Title: Mus musculus Ttc33 (Tetratricopeptide repeat protein 33)

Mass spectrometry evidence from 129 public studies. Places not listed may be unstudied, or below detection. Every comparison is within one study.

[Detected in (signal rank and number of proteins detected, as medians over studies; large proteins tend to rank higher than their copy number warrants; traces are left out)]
• full-grown oocytes  rank 1800 of 4200 (1 study)
• oocytes and preimplantation embryos  rank 1400 of 2600 (1 study)
• lung fibroblasts  rank 2400 of 7100 (1 study)
• activated splenocytes  rank 2100 of 5000 (1 study)
• spermatocytes  rank 2600 of 7000 (1 study)
• round spermatids  rank 2800 of 7000 (1 study)
• hematopoietic progenitor cells  rank 2700 of 6600 (1 study)
• forebrain excitatory neurons  rank 2300 of 4700 (1 study)
• microglia  rank 2900 of 7000 (3 studies, 2800 to 3100)
• mini-oocytes  rank 2700 of 6000 (1 study)
• lymph node T cells  rank 2900 of 7000 (1 study)
• naive CD8+ T cells  rank 2400 of 4300 (1 study)
• CD4+ T cells  rank 3100 of 7100 (5 studies, 2300 to 4200)
• ML-1 cells  rank 3100 of 7000 (1 study)
• muscle stem cells  rank 2800 of 5900 (2 studies, 2800 to 2900)
• CD8+ T cells  rank 3000 of 6800 (5 studies, 2200 to 3900)
• spermatogonia  rank 2900 of 5900 (2 studies, 2800 to 3000)
• BV-2 cells  rank 3300 of 7100 (2 studies, 2800 to 3700)
• Th2 cells  rank 3300 of 7200 (1 study)
• Hepa 1-6 cells  rank 3000 of 6100 (2 studies, 1800 to 4300)
• preMegE bone marrow progenitors  rank 2600 of 4200 (1 study)
• IMG microglial cells  rank 3500 of 7700 (2 studies)
• astrocytes  rank 3100 of 6100 (1 study)
• dentate gyrus granule cell layer  rank 2500 of 3700 (1 study)
• iKras PDAC cells  rank 2900 of 5100 (1 study)
• NIH-3T3 cells  rank 3400 of 6800 (1 study)
• Neuro-2a cells  rank 3500 of 7200 (2 studies, 2400 to 4700)
• B cells  rank 3500 of 6800 (2 studies)
• podocytes  rank 3700 of 7400 (1 study)
• retina  rank 3700 of 7300 (3 studies, 3400 to 4900)
• testis  rank 4300 of 9600 (2 studies, 3200 to 5300)
• bone marrow-derived macrophages  rank 3900 of 8000 (2 studies, 3100 to 4800)
• embryonic stem cells  rank 3200 of 5300 (12 studies, middle half 3000 to 3600)
• immortalized bone marrow-derived macrophages  rank 3100 of 4800 (2 studies, 2900 to 3300)
• preCFU-E bone marrow progenitors  rank 3000 of 4400 (1 study)
• Ba/F3 cells  rank 3400 of 5700 (1 study)
• pancreatic islets  rank 3900 of 7200 (4 studies, 3500 to 5000)
• pancreatic cancer cells  rank 3900 of 7100 (1 study)
• B16 cells  rank 3400 of 5600 (1 study)
• peritoneal exudate cells  rank 3200 of 4700 (1 study)
• Hoxb8 progenitor cells  rank 3200 of 4800 (1 study)
• spinal cord stem cell cultures  rank 4100 of 7700 (1 study)
• T cells  rank 3900 of 6800 (2 studies, 3800 to 3900)
• spleen  rank 4200 of 7900 (2 studies, 2700 to 5700)
• natural killer cells  rank 3200 of 4600 (1 study)
• blood progenitor cells  rank 4300 of 8300 (1 study)
• B16-F10 cells  rank 4100 of 7400 (1 study)
• neural progenitor cells  rank 3800 of 6300 (1 study)
• pancreas  rank 4400 of 7900 (1 study)
• primary myoblasts  rank 3800 of 6000 (1 study)
• MutuDC cells  rank 4000 of 6400 (1 study)
• brain  rank 4500 of 8000 (4 studies, 3800 to 6000)
• spleen B cells  rank 3900 of 5900 (2 studies, 3500 to 4400)
• cytotoxic T cells  rank 4200 of 6600 (1 study)
• pluripotent stem cells  rank 4300 of 7000 (1 study)
• N9 microglia  rank 4100 of 6300 (1 study)
• MIN6 cells  rank 4700 of 8300 (1 study)
• embryo head  rank 4400 of 7400 (1 study)
• peritoneal macrophages  rank 4300 of 6800 (1 study)
• kidney  rank 5100 of 9400 (2 studies, 4600 to 5500)
• NSC-34 cells  rank 4200 of 6300 (1 study)
• colon epithelial cells  rank 4600 of 7700 (1 study)
• glomeruli  rank 5200 of 9700 (1 study)
• posterior presomitic mesoderm  rank 4600 of 7400 (1 study)
• embryonic fibroblasts  rank 4700 of 7700 (5 studies, 3400 to 5500)
• E0771 cells  rank 4200 of 6000 (1 study)
• anterior presomitic mesoderm  rank 4800 of 7500 (1 study)
• bone marrow inflammatory monocytes  rank 4500 of 6700 (1 study)
• fibroblasts  rank 5000 of 7900 (1 study)
• activated B cells  rank 5000 of 7800 (2 studies, 4800 to 5100)
• liver sinusoidal endothelial cells  rank 4500 of 6500 (1 study)
• cortex  rank 4600 of 6700 (1 study)
• liver  rank 5200 of 8600 (5 studies, 4500 to 5800)
• striatum  rank 5400 of 8800 (1 study)
• forebrain  rank 5100 of 7600 (1 study)
• cerebral cortex  rank 5100 of 7700 (2 studies, 4500 to 5700)
• C2C12 cells  rank 5000 of 7200 (1 study)
• somites  rank 5200 of 7500 (1 study)
• thalamus  rank 5700 of 8800 (1 study)
• lung  rank 6300 of 9400 (2 studies)
• primary neurons  rank 6400 of 9200 (1 study)

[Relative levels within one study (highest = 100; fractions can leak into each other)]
• MII oocytes 100, late 1-cell embryo 88, blastocyst 66, late 2-cell embryo 60, down to morula 36
• microglia 100, BV-2 cells 78, cultured microglia 19
• fractions of neural stem cells: cytosol 100, whole 54, nucleus 16

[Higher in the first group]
• Ant2 knockout vs wild type — CD8 T cells from spleen of mice — quantified only in Ant2 knockout (n=5)
• Foxk1 knockout vs wild type, CD3/CD28 stimulation for 24 h — CD8+ T cells from wild-type mice — 1.7-fold (n=4)
• epiblast-like cells (48 h differentiation) vs naive embryonic stem cells, both wild type — epiblast-like cells differentiated for 48 h from mouse J1 embryonic stem cells vs naive mouse J1 embryonic stem cells cultured in 2i/LIF — 2-fold (n=3)
• Ndufs4 knockout vs non-targeting control — allograft tumors of mouse melanoma cells grown in C57BL/6 mice — 1.3-fold (n=4)
• APP NL-G-F knock-in vs wild type, 12 months old — CD11b-positive microglia isolated from cerebrum of mice — 1.9-fold (n=3)

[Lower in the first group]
• LPS + IL-4 stimulation vs naive — primary B cells from mouse lymph nodes, activated in culture — 3.7-fold (n=3)
• Igf2 GGCT motif deletion vs wild type — C2C12 mouse myoblast cell lysates — 1.7-fold
• CD3/CD28 activation for 24 h vs non-stimulated, empty vector — primary CD4+ T cells from mice transduced with an empty vector — 1.5-fold (n=4)
• CD3/CD28 activation for 48 h vs non-stimulated, empty vector — primary CD4+ T cells from mice transduced with an empty vector — 2-fold (n=4)
• Pam3CSK4 priming then transfected Kdo2-lipid A vs untreated — immortalized bone-marrow-derived macrophages from mice — 1.9-fold (n=3)
• 4 weeks vs 1 week of age — kidney of C57BL/6J mice — quantified only in 1 week (n=10)
• ischemia-reperfusion injury vs sham, both on methionine-deprived diet — kidney of male mice — 1.6-fold (n=3)
• ethanol vs untreated, in wild-type cells — mouse kidney medullary (KM) cells — quantified only in WT untreated (n=3)
• 32 °C vs 37 °C, both in 350 mOsm/l medium — quiescent primary lung fibroblasts from mice, grown to confluence in culture — 1.4-fold (n=2)
• 4F mini-oocytes (day 21) vs in vivo fully grown oocytes — oocyte-like cells (mini-oocytes) induced in culture from mouse embryonic stem cells vs fully grown oocytes collected from ovaries of mice — 2-fold (n=3)
• beta-cell Vps41 knockout vs floxed control — pancreatic islets of female mice — 1.6-fold (n=3)

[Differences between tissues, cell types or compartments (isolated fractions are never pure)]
• kidney vs brain — Mus musculus — 1.5-fold lower (n=2)
• liver vs brain — Mus musculus — 1.3-fold lower (n=2)
• nucleus vs cytosol — mouse neural stem cells — 6.6-fold lower (n=4)

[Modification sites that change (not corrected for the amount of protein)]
• S19 phosphorylation (Q9D6K7): pilocarpine-induced status epilepticus vs mock treatment, both 4 h after, diazepam given to both — hippocampus of adult male C57BL/6N mice — 1.5-fold lower (n=4)
• T252 phosphorylation (Q9D6K7): Ybx1 shRNA knockdown vs non-targeting shRNA — mouse Ba/F3 pro-B cells expressing JAK2 V617F — 1.6-fold lower (n=4)